## PA14_48560, Phytanoyl-CoA dioxygenase family protein in Pseudomonas aeruginosa

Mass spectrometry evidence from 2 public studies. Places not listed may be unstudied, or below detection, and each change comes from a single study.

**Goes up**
- 6 h vs 1 h of growth — Pseudomonas aeruginosa PA14 liquid cultures — 3.3-fold (n=4)
- 10 h vs 1 h of growth — Pseudomonas aeruginosa PA14 liquid cultures — 2.4-fold (n=4)

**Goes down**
- 10 µM calprotectin vs untreated — Pseudomonas aeruginosa PA14 cells grown in metal-replete chemically defined medium — 4.5-fold (n=5)
- 3 h vs 1 h of growth — Pseudomonas aeruginosa PA14 liquid cultures — 3.9-fold (n=4)